# Os01g0659200 (Os01g0659200 protein) in Oryza sativa

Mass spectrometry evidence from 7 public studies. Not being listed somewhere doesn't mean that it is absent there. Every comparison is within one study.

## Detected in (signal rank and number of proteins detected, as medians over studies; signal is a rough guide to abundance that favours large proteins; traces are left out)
- shoot (Oryza sativa with Rhizoctonia solani) [rank 230 of 4300 (1 study)]
- shoot [rank 240 of 4300 (1 study)]
- leaf [rank 360 of 7700 (4 studies, 270 to 2600)]
- seedling [rank 370 of 4200 (1 study)]
- seed [rank 740 of 6000 (1 study)]
- cultured cells [rank 540 of 1900 (1 study)]

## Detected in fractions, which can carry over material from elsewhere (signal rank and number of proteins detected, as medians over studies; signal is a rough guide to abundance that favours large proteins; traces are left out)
- shoot, extracellular vesicles [rank 130 of 3900 (1 study)]
- shoot, extracellular vesicles (Oryza sativa with Rhizoctonia solani) [rank 170 of 3300 (1 study)]

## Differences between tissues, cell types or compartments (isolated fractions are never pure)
- Oryza sativa | seed vs leaf | 2x lower (n=3)